Title: Translation initiation factor eIF-2B subunit alpha (EIF2B1) in Gallus gallus

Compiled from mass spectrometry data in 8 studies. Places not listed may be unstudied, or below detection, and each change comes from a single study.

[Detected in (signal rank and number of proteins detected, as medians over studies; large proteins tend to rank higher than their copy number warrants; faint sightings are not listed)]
- DT40 cells; #1200 of 5100 (2 studies, 1000 to 1400)
- chondrogenic micromass culture; #1600 of 5900 (1 study)
- liver; #1700 of 5300 (1 study)
- brain; #2400 of 6300 (1 study)
- embryonic fibroblasts; #1500 of 2300 (1 study)
- midbrain; #2900 of 5800 (1 study)
- bursa of Fabricius (Gallus gallus with Reticuloendotheliosis virus); #3200 of 5600 (1 study)